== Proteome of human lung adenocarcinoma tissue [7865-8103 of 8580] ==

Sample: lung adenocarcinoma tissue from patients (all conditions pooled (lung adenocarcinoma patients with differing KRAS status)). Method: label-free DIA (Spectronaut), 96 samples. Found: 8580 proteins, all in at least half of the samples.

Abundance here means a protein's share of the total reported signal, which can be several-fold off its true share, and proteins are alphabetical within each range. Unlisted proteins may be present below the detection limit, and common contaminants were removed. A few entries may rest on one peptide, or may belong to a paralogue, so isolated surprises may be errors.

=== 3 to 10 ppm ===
- A2ML1 [A8K2U0]
- ABCA6 [Q8N139]
- ABHD5 [Q8WTS1]
- ABL2 [P42684]
- ABLIM2 [Q6H8Q1]
- ACKR1 [Q16570]
- ADAMTSL4 [Q6UY14]
- ADGRG1 [Q9Y653]
- ADHFE1 [Q8IWW8]
- AFF4 [Q9UHB7]
- ALDH1L1 [O75891]
- ANKRD49 [Q8WVL7]
- ANO1 [Q5XXA6]
- ARHGEF28 [Q8N1W1]
- ARL14EP [Q8N8R7]
- ART4 [Q93070]
- ATG14 [Q6ZNE5]
- ATN1 [P54259]
- B3GNT9 [Q6UX72]
- B4GALT3 [O60512]
- B4GALT4 [O60513]
- B9D1 [Q9UPM9]
- BAG4 [O95429]
- BBS2 [Q9BXC9]
- BCL9 [O00512]
- C18orf32 [Q8TCD1]
- C1D [Q13901]
- C1orf87 [Q8N0U7]
- CACNB3 [P54284]
- CAND2 [O75155]
- CASP2 [P42575]
- CCDC59 [Q9P031]
- CCDC66 [A2RUB6]
- CCL21 [O00585]
- CCN1 [O00622]
- CCNT2 [O60583]
- CCPG1 [Q9ULG6]
- CDH6 [P55285]
- CEMIP [Q8WUJ3]
- CHRDL1 [Q9BU40]
- CLEC2B [Q92478]
- CNST [Q6PJW8]
- CR1 [P17927]
- CRCP [O75575]
- CUL9 [Q8IWT3]
- CYS1 [Q717R9]
- DCBLD2 [Q96PD2]
- DDHD1 [Q8NEL9]
- DDX51 [Q8N8A6]
- DENND6A [Q8IWF6]
- DHX37 [Q8IY37]
- DMAC1 [Q96GE9]
- DNMT3A [Q9Y6K1]
- DOLK [Q9UPQ8]
- DRAM2 [Q6UX65]
- DUS1L [Q6P1R4]
- DUS2 [Q9NX74]
- ECSCR [Q19T08]
- EDEM2 [Q9BV94]
- EHMT1 [Q9H9B1]
- ELL [P55199]
- ENPP1 [P22413]
- EPM2A
- EPSTI1 [Q96J88]
- F5 [P12259]
- FA2H [Q7L5A8]
- FAM20A [Q96MK3]
- FBXO21 [O94952]
- FCRL5 [Q96RD9]
- FER [P16591]
- FOXJ2 [Q9P0K8]
- FOXO3 [O43524]
- FZD6 [O60353]
- G6PC3 [Q9BUM1]
- GAS2L1 [Q99501]
- GEMIN8 [Q9NWZ8]
- GIMAP6 [Q6P9H5]
- GIPC2 [Q8TF65]
- GNL2 [Q13823]
- GNLY [P22749]
- GPAM [Q9HCL2]
- GPN3 [Q9UHW5]
- GPRIN3 [Q6ZVF9]
- GREM1 [O60565]
- GSE1 [Q14687]
- GSTCD [Q8NEC7]
- GTF2H1 [P32780]
- HGFAC [Q04756]
- HMGA2 [P52926]
- HOXA5 [P20719]
- HPS4 [Q9NQG7]
- IBTK [Q9P2D0]
- IFI27 [P40305]
- IFRD1 [O00458]
- IFT172 [Q9UG01]
- IFT52 [Q9Y366]
- IGKV2-30 [P06310]
- IRF7 [Q92985]
- ISG20L2 [Q9H9L3]
- ITGB1BP1 [O14713]
- ITGB7 [P26010]
- ITGBL1 [O95965]
- ITLN1 [Q8WWA0]
- ITPKA [P23677]
- JUN [P05412]
- KAT5 [Q92993]
- KATNAL1 [Q9BW62]
- KBTBD4 [Q9NVX7]
- KCTD9 [Q7L273]
- KDM8 [Q8N371]
- KHDC4 [Q7Z7F0]
- KLHDC2 [Q9Y2U9]
- KLHDC7A [Q5VTJ3]
- KMT2A [Q03164]
- LENG8 [Q96PV6]
- LPAR1 [Q92633]
- MACC1 [Q6ZN28]
- MAFF [Q9ULX9]
- MAGIX [Q9H6Y5]
- MAP3K8 [P41279]
- MCM3AP [O60318]
- MDM1 [Q8TC05]
- MECOM [Q03112]
- MED9 [Q9NWA0]
- MERTK [Q12866]
- METRNL [Q641Q3]
- MGAM2 [Q2M2H8]
- MGME1 [Q9BQP7]
- MKI67 [P46013]
- MRS2 [Q9HD23]
- MTG2 [Q9H4K7]
- NACC2 [Q96BF6]
- NBEA [Q8NFP9]
- NCAPG2 [Q86XI2]
- NCOA2 [Q15596]
- NDEL1 [Q9GZM8]
- NFATC4 [Q14934]
- NOL10 [Q9BSC4]
- NOL4 [O94818]
- NOP53 [Q9NZM5]
- NRIP2 [Q9BQI9]
- NTM [Q9P121]
- OGFOD1 [Q8N543]
- OLR1 [P78380]
- ORAI1 [Q96D31]
- ORC3 [Q9UBD5]
- OSMR [Q99650]
- PAN2 [Q504Q3]
- PANK3 [Q9H999]
- PAPLN [O95428]
- PCDHGA11 [Q9Y5H2]
- PHF10 [Q8WUB8]
- PILRA [Q9UKJ1]
- PLAC9 [Q5JTB6]
- PLCB4 [Q15147]
- PLCD3 [Q8N3E9]
- PLCL2 [Q9UPR0]
- PLPP6 [Q8IY26]
- POLR3B [Q9NW08]
- POMP [Q9Y244]
- PPP1R3G [B7ZBB8]
- PRKAB2 [O43741]
- PRKCE [Q02156]
- PRKX [P51817]
- PTK6 [Q13882]
- PTP4A1 [Q93096]
- R3HCC1L [Q7Z5L2]
- R3HDM1 [Q15032]
- RALGPS2 [Q86X27]
- RAMP2 [O60895]
- RASA2 [Q15283]
- RASAL2 [Q9UJF2]
- RBIS [Q8N0T1]
- RBM19 [Q9Y4C8]
- RCCD1 [A6NED2]
- RCHY1 [Q96PM5]
- RFLNA [Q6ZTI6]
- RHBDF2 [Q6PJF5]
- RIC8B [Q9NVN3]
- RINL [Q6ZS11]
- RNF135 [Q8IUD6]
- RNF34 [Q969K3]
- RPS6KC1 [Q96S38]
- RPUSD4 [Q96CM3]
- RSBN1L [Q6PCB5]
- RSRC1 [Q96IZ7]
- RTL1 [A6NKG5]
- SAA1 [P0DJI8]
- SCD [O00767]
- SDHAF2 [Q9NX18]
- SEMA3C [Q99985]
- SEMA4D [Q92854]
- SESN1 [Q9Y6P5]
- SH3BP2 [P78314]
- SIGLEC5 [O15389]
- SIPA1L3 [O60292]
- SLC20A2 [Q08357]
- SLC25A32 [Q9H2D1]
- SLC30A10 [Q6XR72]
- SLC35A3 [Q9Y2D2]
- SLC35E2B [P0CK96]
- SLC43A2 [Q8N370]
- SLC6A6 [P31641]
- SLC9A8 [Q9Y2E8]
- SLIT3 [O75094]
- SNED1 [Q8TER0]
- SNX19 [Q92543]
- SP2 [Q02086]
- SPAG6 [O75602]
- SPRY4 [Q9C004]
- SPTLC3 [Q9NUV7]
- STARD3 [Q14849]
- SUZ12 [Q15022]
- TEX2 [Q8IWB9]
- TMCC1 [O94876]
- TMEM134 [Q9H6X4]
- TMEM161A [Q9NX61]
- TMF1 [P82094]
- TNRC18 [O15417]
- TPST1 [O60507]
- TUBB2B [Q9BVA1]
- TUFT1 [Q9NNX1]
- TYW1 [Q9NV66]
- UGT8 [Q16880]
- UHRF1 [Q96T88]
- USP30 [Q70CQ3]
- USP34 [Q70CQ2]
- USP6NL [Q92738]
- UTP25 [Q68CQ4]
- WBP4 [O75554]
- WDR35 [Q9P2L0]
- WNT2 [P09544]
- WWOX [Q9NZC7]
- XYLT2 [Q9H1B5]
- ZDHHC3 [Q9NYG2]
- ZNF330 [Q9Y3S2]
- ZNF385A [Q96PM9]
- ZNF768 [Q9H5H4]
- ZYG11B [Q9C0D3]